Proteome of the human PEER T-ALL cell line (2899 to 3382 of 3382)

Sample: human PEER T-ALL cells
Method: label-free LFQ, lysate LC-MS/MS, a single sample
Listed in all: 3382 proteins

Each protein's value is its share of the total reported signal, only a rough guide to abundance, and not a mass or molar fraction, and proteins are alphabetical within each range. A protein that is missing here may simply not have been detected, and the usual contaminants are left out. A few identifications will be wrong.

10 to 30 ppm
gene	name
ADPGK	ADP-dependent glucokinase
ALG1	Chitobiosyldiphosphodolichol beta-mannosyltransferase
ARID1B	AT-rich interactive domain-containing protein 1B
ASS1	Argininosuccinate synthase
ATL2	Atlastin-2
AURKA	Aurora kinase A
C5orf22	UPF0489 protein C5orf22
CHP1	Calcineurin B homologous protein 1
CWC27	Spliceosome-associated protein CWC27 homolog
DGKZ/DGKI	Diacylglycerol kinase zeta
DGLUCY	D-glutamate cyclase, mitochondrial
DLGAP4	Disks large-associated protein 4
DMAP1	DNA methyltransferase 1-associated protein 1
DNAJC10	DnaJ homolog subfamily C member 10
EEA1	Early endosome antigen 1
EIF2D	Eukaryotic translation initiation factor 2D
EP300	Histone acetyltransferase p300
ERLIN2	Erlin-2
EXOC3	Exocyst complex component 3
FLI1	Friend leukemia integration 1 transcription factor
FTSJ1	tRNA (cytidine(32)/guanosine(34)-2'-O)-methyltransferase
GCAT	2-amino-3-ketobutyrate coenzyme A ligase, mitochondrial
GDAP1	Ganglioside-induced differentiation-associated protein 1
GIMAP8	GTPase IMAP family member 8
GSDMD	Gasdermin-D
HPF1	Histone PARylation factor 1
JAK3	Tyrosine-protein kinase JAK3
KDM3A	Lysine-specific demethylase 3A
LDAH	Lipid droplet-associated hydrolase
LEMD2	LEM domain-containing protein 2
LRCH3	DISP complex protein LRCH3
LSG1	Large subunit GTPase 1 homolog
LYPLAL1	Lysophospholipase-like protein 1
MAP7D1	MAP7 domain-containing protein 1
MCU	Calcium uniporter protein, mitochondrial
MECP2	Methyl-CpG-binding protein 2
MRM3	rRNA methyltransferase 3, mitochondrial
MRPL17	Large ribosomal subunit protein bL17m
MYCBP2	E3 ubiquitin-protein ligase MYCBP2
NDE1/NDEL1	Nuclear distribution protein nudE homolog 1
NDUFA7	NADH dehydrogenase [ubiquinone] 1 alpha subcomplex subunit 7
NOP53	Ribosome biogenesis protein NOP53
NT5C3A	Cytosolic 5'-nucleotidase 3A
PCYT2	Ethanolamine-phosphate cytidylyltransferase
PEX11B	Peroxisomal membrane protein 11B
POLR1B	DNA-directed RNA polymerase I subunit RPA2
PPP1R2/PPP1R2B	Protein phosphatase inhibitor 2
PTER	N-acetyltaurine hydrolase
PTGES2	Prostaglandin E synthase 2
RBM19	Probable RNA-binding protein 19
RRP8	Ribosomal RNA-processing protein 8
SFXN2	Sideroflexin-2
SH3GLB2	Endophilin-B2
SIPA1	Signal-induced proliferation-associated protein 1
STRIP1/STRIP2	Striatin-interacting protein 1
TAP2	Antigen peptide transporter 2
TEX264	Testis-expressed protein 264
TIMELESS	Protein timeless homolog
TMX3	Protein disulfide-isomerase TMX3
TRAPPC11	Trafficking protein particle complex subunit 11
TUBA4A	Tubulin alpha-4A chain
URI1	Unconventional prefoldin RPB5 interactor 1
ZFP91	E3 ubiquitin-protein ligase ZFP91

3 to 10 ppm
gene	name
A1BG	Alpha-1B-glycoprotein
AARS2	Alanine--tRNA ligase, mitochondrial
AATF	Protein AATF
ABCB7	Iron-sulfur clusters transporter ABCB7, mitochondrial
ABCC1/ABCC3	Multidrug resistance-associated protein 1
ACADS	Short-chain specific acyl-CoA dehydrogenase, mitochondrial
ACBD6	Acyl-CoA-binding domain-containing protein 6
ACTR5	Actin-related protein 5
ACTR8	Actin-related protein 8
ACY1	Aminoacylase-1
AFG2B	ATPase family gene 2 protein homolog B
AGA	N(4)-(beta-N-acetylglucosaminyl)-L-asparaginase
AKT1	RAC-alpha serine/threonine-protein kinase
ALDH1B1	Aldehyde dehydrogenase X, mitochondrial
ANAPC10	Anaphase-promoting complex subunit 10
ANAPC4	Anaphase-promoting complex subunit 4
ANAPC5	Anaphase-promoting complex subunit 5
ANKRD13A/ANKRD13D	Ankyrin repeat domain-containing protein 13A
ANLN	Anillin
ANXA3	Annexin A3
AP1G2	AP-1 complex subunit gamma-like 2
AP3S1	AP-3 complex subunit sigma-1
AP4E1	AP-4 complex subunit epsilon-1
APOO	MICOS complex subunit MIC26
APTX	Aprataxin
ARAP1	Arf-GAP with Rho-GAP domain, ANK repeat and PH domain-containing protein 1
ARHGAP11A/ARHGAP11B	Rho GTPase-activating protein 11A
ARHGAP35	Rho GTPase-activating protein 35
ARID3B	AT-rich interactive domain-containing protein 3B
ASPSCR1	Tether containing UBX domain for GLUT4
ATG7	Ubiquitin-like modifier-activating enzyme ATG7
BCKDHB	2-oxoisovalerate dehydrogenase subunit beta, mitochondrial
BET1	BET1 homolog
BLOC1S1	Biogenesis of lysosome-related organelles complex 1 subunit 1
BLOC1S5	Biogenesis of lysosome-related organelles complex 1 subunit 5
BOD1L1/BOD1	Biorientation of chromosomes in cell division protein 1-like 1
BPNT2	Golgi-resident adenosine 3',5'-bisphosphate 3'-phosphatase
BROX	BRO1 domain-containing protein BROX
C11orf68	UPF0696 protein C11orf68
C19orf53	Leydig cell tumor 10 kDa protein homolog
CAAP1	Caspase activity and apoptosis inhibitor 1
CALCOCO2	Calcium-binding and coiled-coil domain-containing protein 2
CAMK4	Calcium/calmodulin-dependent protein kinase type IV
CASK	Peripheral plasma membrane protein CASK
CBLL1	E3 ubiquitin-protein ligase Hakai
CCDC134	Coiled-coil domain-containing protein 134
CCNB2	G2/mitotic-specific cyclin-B2
CCP110	Centriolar coiled-coil protein of 110 kDa
CD320	CD320 antigen
CD6	T-cell differentiation antigen CD6
CDC123	Translation initiation factor eIF2 assembly protein
CDK4	Cyclin-dependent kinase 4
CDK7/DCLK3	Cyclin-dependent kinase 7
CEP350	Centrosome-associated protein 350
CEP41	Centrosomal protein of 41 kDa
CEP43	Centrosomal protein 43
CETN2/CETN1	Centrin-2
CHUK	Inhibitor of nuclear factor kappa-B kinase subunit alpha
CKAP2L	Cytoskeleton-associated protein 2-like
CNOT10	CCR4-NOT transcription complex subunit 10
COG4	Conserved oligomeric Golgi complex subunit 4
COMMD4	COMM domain-containing protein 4
COMMD9	COMM domain-containing protein 9
COQ9	Ubiquinone biosynthesis protein COQ9, mitochondrial
COX15	Heme A synthase COX15
COX7A2L	Cytochrome c oxidase subunit 7A2-like, mitochondrial
CREBBP	CREB-binding protein
CTNNA1/CTNNA2/CTNNA3	Catenin alpha-1
CTSH	Pro-cathepsin H
CUX1	Homeobox protein cut-like 1
CXCR4	C-X-C chemokine receptor type 4
CXorf38	Uncharacterized protein CXorf38
CXXC1	CXXC-type zinc finger protein 1
DCAF11	DDB1- and CUL4-associated factor 11
DCAF8	DDB1- and CUL4-associated factor 8
DCTN6	Dynactin subunit 6
DDA1	DET1- and DDB1-associated protein 1
DENND10/DENND10P1	DENN domain-containing protein 10
DENND4C	DENN domain-containing protein 4C
DGUOK	Deoxyguanosine kinase, mitochondrial
DHX57	Putative ATP-dependent RNA helicase DHX57
DIP2B/DIP2A	Disco-interacting protein 2 homolog B
DNAJB12	DnaJ homolog subfamily B member 12
DNAJB14	DnaJ homolog subfamily B member 14
DNAJC21	DnaJ homolog subfamily C member 21
DNAJC5	DnaJ homolog subfamily C member 5
DOCK10	Dedicator of cytokinesis protein 10
DPP7	Dipeptidyl peptidase 2
DPP9	Dipeptidyl peptidase 9
DSCC1	Sister chromatid cohesion protein DCC1
DTL	Denticleless protein homolog
DYNC1LI2	Cytoplasmic dynein 1 light intermediate chain 2
ECT2	Protein ECT2
EFR3A	Protein EFR3 homolog A
EIF4E2	Eukaryotic translation initiation factor 4E type 2
ELF2	ETS-related transcription factor Elf-2
ELMO2	Engulfment and cell motility protein 2
ELOVL1	Very long chain fatty acid elongase 1
ENAH	Protein enabled homolog
ERCC2	General transcription and DNA repair factor IIH helicase subunit XPD
ERG28	Ergosterol biosynthetic protein 28 homolog
ERLEC1	Endoplasmic reticulum lectin 1
EXOC6	Exocyst complex component 6
FAS	Tumor necrosis factor receptor superfamily member 6
FASTKD5	FAST kinase domain-containing protein 5, mitochondrial
FBXL6	F-box/LRR-repeat protein 6
FCF1	rRNA-processing protein FCF1 homolog
FGFR1OP2	FGFR1 oncogene partner 2
FLOT1	Flotillin-1
FLOT2	Flotillin-2
FN3KRP	Ketosamine-3-kinase
FNBP1	Formin-binding protein 1
FNBP4	Formin-binding protein 4
FTH1	Ferritin heavy chain
GADD45GIP1	Large ribosomal subunit protein mL64
GCA	Grancalcin
GEMIN2	Gem-associated protein 2
GHDC	GH3 domain-containing protein
GIPC1/GIPC3	PDZ domain-containing protein GIPC1
GLA	Alpha-galactosidase A
GNA15	Guanine nucleotide-binding protein subunit alpha-15
GNL3L	Guanine nucleotide-binding protein-like 3-like protein
GOLM2	Protein GOLM2
GOLT1B	Vesicle transport protein GOT1B
GOSR1	Golgi SNAP receptor complex member 1
GPALPP1	GPALPP motifs-containing protein 1
GPR89A/GPR89B	Golgi pH regulator A
GRK3	G protein-coupled receptor kinase 3
GTF2A1	Transcription initiation factor IIA subunit 1
GTF2A2	Transcription initiation factor IIA subunit 2
GTF2H2C/GTF2H2	General transcription factor IIH subunit 2-like protein
GXYLT2	Glucoside xylosyltransferase 2
HCCS	Holocytochrome c-type synthase
HEATR5B	HEAT repeat-containing protein 5B
HERC4	Probable E3 ubiquitin-protein ligase HERC4
HK2/HK3/HKDC1	Hexokinase-2
HSD17B11	Estradiol 17-beta-dehydrogenase 11
HSD17B4	Peroxisomal multifunctional enzyme type 2
HSD17B8	(3R)-3-hydroxyacyl-CoA dehydrogenase
HSDL1	Inactive hydroxysteroid dehydrogenase-like protein 1
HSF1/HSF2/HSF4	Heat shock factor protein 1
HSH2D	Hematopoietic SH2 domain-containing protein
IBA57	Iron-sulfur cluster assembly factor IBA57, mitochondrial
IFT27	Intraflagellar transport protein 27 homolog
IKZF3	Zinc finger protein Aiolos
INPP5B	Type II inositol 1,4,5-trisphosphate 5-phosphatase
INPP5K	Inositol polyphosphate 5-phosphatase K
INTS11	Integrator complex subunit 11
INTS12	Integrator complex subunit 12
INTS2	Integrator complex subunit 2
INTS5	Integrator complex subunit 5
INTS7	Integrator complex subunit 7
INTS8	Integrator complex subunit 8
IRAK4	Interleukin-1 receptor-associated kinase 4
IREB2	Iron-responsive element-binding protein 2
IRF2	Interferon regulatory factor 2
ITPK1	Inositol-tetrakisphosphate 1-kinase
KANSL3	KAT8 regulatory NSL complex subunit 3
KATNA1/KATNAL1	Katanin p60 ATPase-containing subunit A1
KATNB1	Katanin p80 WD40 repeat-containing subunit B1
KDM2A	Lysine-specific demethylase 2A
KHDC4	KH homology domain-containing protein 4
KIAA1143	Uncharacterized protein KIAA1143
KIAA2013	Uncharacterized protein KIAA2013
KIF23	Kinesin-like protein KIF23
KLHDC4	Kelch domain-containing protein 4
KNOP1	Lysine-rich nucleolar protein 1
LACTB2	Endoribonuclease LACTB2
LIG4	DNA ligase 4
LIN28B	Protein lin-28 homolog B
LMF2	Lipase maturation factor 2
LNPK	Endoplasmic reticulum junction formation protein lunapark
LSM14B	Protein LSM14 homolog B
LTN1	E3 ubiquitin-protein ligase listerin
LUZP1	Leucine zipper protein 1
MAP2K3	Dual specificity mitogen-activated protein kinase kinase 3
MARK2	Serine/threonine-protein kinase MARK2
MAVS	Mitochondrial antiviral-signaling protein
MAX	Protein max
MCAM	Cell surface glycoprotein MUC18
MEAF6	Chromatin modification-related protein MEAF6
MED1	Mediator of RNA polymerase II transcription subunit 1
MED25	Mediator of RNA polymerase II transcription subunit 25
MED29	Mediator of RNA polymerase II transcription subunit 29
MED4	Mediator of RNA polymerase II transcription subunit 4
MEN1	Menin
METTL14	N(6)-adenosine-methyltransferase non-catalytic subunit METTL14
MGA	MAX gene-associated protein
MIA2	Melanoma inhibitory activity protein 2
MIA3	Transport and Golgi organization protein 1 homolog
MICOS13	MICOS complex subunit MIC13
MIPEP	Mitochondrial intermediate peptidase
MOB2	MOB kinase activator 2
MON2	Protein MON2 homolog
MPHOSPH8	M-phase phosphoprotein 8
MPI	Mannose-6-phosphate isomerase
MRM1	rRNA methyltransferase 1, mitochondrial
MRPL18	Large ribosomal subunit protein uL18m
MRPL19	Large ribosomal subunit protein bL19m
MRPL28	Large ribosomal subunit protein bL28m
MRPL38	Large ribosomal subunit protein mL38
MRPL44	Large ribosomal subunit protein mL44
MRPL55	Large ribosomal subunit protein mL55
MRPS15	Small ribosomal subunit protein uS15m
MRPS18A	Large ribosomal subunit protein mL66
MRPS24	Small ribosomal subunit protein uS3m
MRPS5	Small ribosomal subunit protein uS5m
MRPS6	Small ribosomal subunit protein bS6m
MTPAP	Poly(A) RNA polymerase, mitochondrial
MTR	Methionine synthase
MVB12A	Multivesicular body subunit 12A
MYO9B	Unconventional myosin-IXb
NABP2/NABP1	SOSS complex subunit B1
NCAPG2	Condensin-2 complex subunit G2
NCAPH2	Condensin-2 complex subunit H2
NDUFAF3	NADH dehydrogenase [ubiquinone] 1 alpha subcomplex assembly factor 3
NDUFB7	NADH dehydrogenase [ubiquinone] 1 beta subcomplex subunit 7
NELFB	Negative elongation factor B
NEMF	Ribosome quality control complex subunit NEMF
NEMP1	Nuclear envelope integral membrane protein 1
NFATC3	Nuclear factor of activated T-cells, cytoplasmic 3
NHLRC2	NHL repeat-containing protein 2
NIPBL	Nipped-B-like protein
NME4	Nucleoside diphosphate kinase, mitochondrial
NR2C2AP	Nuclear receptor 2C2-associated protein
NSD3	Histone-lysine N-methyltransferase NSD3
NSL1	Kinetochore-associated protein NSL1 homolog
NSMAF	Protein FAN
NTHL1	Endonuclease III-like protein 1
NUDCD3	NudC domain-containing protein 3
OCC1	Overexpressed in colon carcinoma 1 protein
ORC3	Origin recognition complex subunit 3
ORMDL3/ORMDL1	ORM1-like protein 3
PALM2AKAP2	PALM2-AKAP2 fusion protein
PARP14	Protein mono-ADP-ribosyltransferase PARP14
PARP9	Protein mono-ADP-ribosyltransferase PARP9
PATL1	Protein PAT1 homolog 1
PAWR	PRKC apoptosis WT1 regulator protein
PAXX	Protein PAXX
PCF11	Pre-mRNA cleavage complex 2 protein Pcf11
PCIF1	mRNA (2'-O-methyladenosine-N(6)-)-methyltransferase
PDLIM5	PDZ and LIM domain protein 5
PEA15	Astrocytic phosphoprotein PEA-15
PEX16	Peroxisomal membrane protein PEX16
PHF10	PHD finger protein 10
PHF3	PHD finger protein 3
PI4KB	Phosphatidylinositol 4-kinase beta
PICALM/SNAP91	Phosphatidylinositol-binding clathrin assembly protein
PIGK	GPI-anchor transamidase
PIKFYVE	1-phosphatidylinositol 3-phosphate 5-kinase
PINX1/SOX7	PIN2/TERF1-interacting telomerase inhibitor 1
PIP4K2C	Phosphatidylinositol 5-phosphate 4-kinase type-2 gamma
PM20D2	Xaa-Arg dipeptidase
PNISR	Arginine/serine-rich protein PNISR
POGLUT1	Protein O-glucosyltransferase 1
POLB	DNA polymerase beta
POLR1H	DNA-directed RNA polymerase I subunit RPA12
PON2	Serum paraoxonase/arylesterase 2
PPFIA1	Liprin-alpha-1
PPOX	Protoporphyrinogen oxidase
PPP4R1	Serine/threonine-protein phosphatase 4 regulatory subunit 1
PPP4R3B	Serine/threonine-protein phosphatase 4 regulatory subunit 3B
PRKAR1B	cAMP-dependent protein kinase type I-beta regulatory subunit
PRR11	Proline-rich protein 11
PSTPIP2	Proline-serine-threonine phosphatase-interacting protein 2
PUDP	Pseudouridine-5'-phosphatase
PXK/GPATCH3	PX domain-containing protein kinase-like protein
RABEP2	Rab GTPase-binding effector protein 2
RAI1	Retinoic acid-induced protein 1
RAMAC	RNA guanine-N7 methyltransferase activating subunit
RANBP6	Ran-binding protein 6
RBM12B	RNA-binding protein 12B
RBMS1/RBMS3	RNA-binding motif, single-stranded-interacting protein 1
RCHY1	RING finger and CHY zinc finger domain-containing protein 1
RFT1	Man(5)GlcNAc(2)-PP-dolichol translocation protein RFT1
RFXAP	Regulatory factor X-associated protein
RIGI	Antiviral innate immune response receptor RIG-I
RING1	E3 ubiquitin-protein ligase RING1
RNASET2	Ribonuclease T2
RNGTT	mRNA-capping enzyme
ROCK2	Rho-associated protein kinase 2
RPAP1	RNA polymerase II-associated protein 1
RPF1	Ribosome production factor 1
RPS19BP1	Active regulator of SIRT1
RPS27L	Ribosomal protein eS27-like
RPS6KB2	Ribosomal protein S6 kinase beta-2
RPTOR	Regulatory-associated protein of mTOR
RPUSD2	Pseudouridylate synthase RPUSD2
RRAGC/RRAGD	Ras-related GTP-binding protein C
SAP30	Histone deacetylase complex subunit SAP30
SCAF1	Splicing factor, arginine/serine-rich 19
SEC16A	Protein transport protein Sec16A
SEL1L	Protein sel-1 homolog 1
SEMA4A	Semaphorin-4A
SFSWAP	Splicing factor, suppressor of white-apricot homolog
SHC1/SHC2	SHC-transforming protein 1
SHOC2	Leucine-rich repeat protein SHOC-2
SIGLEC12	Sialic acid-binding Ig-like lectin 12
SIKE1	Suppressor of IKBKE 1
SKA1	SKA complex subunit 1
SLC12A2	Solute carrier family 12 member 2
SLC35A4	SLC35A4 upstream open reading frame protein
SLC43A3	Equilibrative nucleobase transporter 1
SLIT1	Slit homolog 1 protein
SMARCAL1	SWI/SNF-related matrix-associated actin-dependent regulator of chromatin subfamily A-like protein 1
SNAPIN	SNARE-associated protein Snapin
SP3	Transcription factor Sp3
SPEN	Msx2-interacting protein
SPIN1/SPIN3	Spindlin-1
SQLE	Squalene monooxygenase
STAMBPL1	AMSH-like protease
STING1	Stimulator of interferon genes protein
STK10	Serine/threonine-protein kinase 10
STX10	Syntaxin-10
STX18	Syntaxin-18
SUGP1	SURP and G-patch domain-containing protein 1
SV2A	Synaptic vesicle glycoprotein 2A
SVIP	Small VCP/p97-interacting protein
SYNE2	Nesprin-2
SYNGR1	Synaptogyrin-1
SYNJ2BP	Synaptojanin-2-binding protein
TACC1	Transforming acidic coiled-coil-containing protein 1
TAF6	Transcription initiation factor TFIID subunit 6
TAF7	Transcription initiation factor TFIID subunit 7
TAF8	Transcription initiation factor TFIID subunit 8
TBC1D1	TBC1 domain family member 1
TBC1D10A	TBC1 domain family member 10A
TBC1D24	TBC1 domain family member 24
TBK1	Serine/threonine-protein kinase TBK1
TCEAL4	Transcription elongation factor A protein-like 4
TDP1	Tyrosyl-DNA phosphodiesterase 1
TENT4B	Terminal nucleotidyltransferase 4B
THADA	tRNA (32-2'-O)-methyltransferase regulator THADA
THEM6	Protein THEM6
TKFC	Triokinase/FMN cyclase
TMA7	Translation machinery-associated protein 7
TMEM201	Transmembrane protein 201
TNRC6B	Trinucleotide repeat-containing gene 6B protein
TONSL	Tonsoku-like protein
TOP1MT	DNA topoisomerase I, mitochondrial
TOP3A	DNA topoisomerase 3-alpha
TOPBP1	DNA topoisomerase 2-binding protein 1
TP53	Cellular tumor antigen p53
TP53I11	Tumor protein p53-inducible protein 11
TRAFD1	TRAF-type zinc finger domain-containing protein 1
TRAPPC1	Trafficking protein particle complex subunit 1
TRAPPC8	Trafficking protein particle complex subunit 8
TRIAP1	TP53-regulated inhibitor of apoptosis 1
TSSC4	U5 small nuclear ribonucleoprotein TSSC4
TTC33	Tetratricopeptide repeat protein 33
TTC38	Tetratricopeptide repeat protein 38
TTF2	Transcription termination factor 2
TTI2	TELO2-interacting protein 2
TUT1	Speckle targeted PIP5K1A-regulated poly(A) polymerase
TUT4	Terminal uridylyltransferase 4
UBE2J1	Ubiquitin-conjugating enzyme E2 J1
UBE4A	Ubiquitin conjugation factor E4 A
UBE4B	Ubiquitin conjugation factor E4 B
UBL7	Ubiquitin-like protein 7
UBR2	E3 ubiquitin-protein ligase UBR2
UCKL1	Uridine-cytidine kinase-like 1
UHRF2	E3 ubiquitin-protein ligase UHRF2
USP19	Ubiquitin carboxyl-terminal hydrolase 19
USP22/USP27X/USP51	Ubiquitin carboxyl-terminal hydrolase 22
VARS2	Valine--tRNA ligase, mitochondrial
VIRMA	Protein virilizer homolog
VLDLR	Very low-density lipoprotein receptor
VPS26C	Vacuolar protein sorting-associated protein 26C
VPS37B	Vacuolar protein sorting-associated protein 37B
VPS39	Vam6/Vps39-like protein
VRK3	Serine/threonine-protein kinase VRK3
WDR11	WD repeat-containing protein 11
WDR44	WD repeat-containing protein 44
WDR62	WD repeat-containing protein 62
XXYLT1	Xyloside xylosyltransferase 1
YEATS4	YEATS domain-containing protein 4
YPEL5	Protein yippee-like 5
ZC3H13	Zinc finger CCCH domain-containing protein 13
ZFC3H1	Zinc finger C3H1 domain-containing protein
ZMYND8	MYND-type zinc finger-containing chromatin reader ZMYND8
ZNF24	Zinc finger protein 24
ZNF280C/ZNF280D/ZNF280B	Zinc finger protein 280C
ZNF281	Zinc finger protein 281
ZNF451	E3 SUMO-protein ligase ZNF451
ZNG1A/ZNG1B/ZNG1E/…	Zinc-regulated GTPase metalloprotein activator 1A

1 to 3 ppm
gene	name
ACP6	Lysophosphatidic acid phosphatase type 6
BATF3	Basic leucine zipper transcriptional factor ATF-like 3
BORCS6	BLOC-1-related complex subunit 6
BRCA1	Breast cancer type 1 susceptibility protein
CENPE	Centromere-associated protein E
CENPP	Centromere protein P
CRIPT	Cysteine-rich PDZ-binding protein
DCAKD	Dephospho-CoA kinase domain-containing protein
DLG3	Disks large homolog 3
EXD2	Exonuclease 3'-5' domain-containing protein 2
FBXO28	F-box only protein 28
GRAMD4	GRAM domain-containing protein 4
HEATR6	HEAT repeat-containing protein 6
KIT	Mast/stem cell growth factor receptor Kit
MBNL2/MBNL3	Muscleblind-like protein 2
MRTFB	Myocardin-related transcription factor B
MT-ND4	NADH-ubiquinone oxidoreductase chain 4
MT2A/MT1M/MT1X/…	Metallothionein-2
NF1	Neurofibromin
NLRC3	NLR family CARD domain-containing protein 3
NOPCHAP1	NOP protein chaperone 1
PHF20	PHD finger protein 20
PRMT7	Protein arginine N-methyltransferase 7
RB1CC1	RB1-inducible coiled-coil protein 1
SNUPN	Snurportin-1
SPICE1	Spindle and centriole-associated protein 1
TBC1D2B	TBC1 domain family member 2B
TMEM70	Transmembrane protein 70, mitochondrial
TUBGCP6	Gamma-tubulin complex component 6
TWNK	Twinkle mtDNA helicase
UQCC6	Ubiquinol-cytochrome c reductase complex assembly factor 6
ZNF131	Zinc finger protein 131
ZNF217/ZNF516/ZNF536	Zinc finger protein 217
ZNF385A	Zinc finger protein 385A

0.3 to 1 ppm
gene	protein name
STIL	SCL-interrupting locus protein
WDR59	GATOR2 complex protein WDR59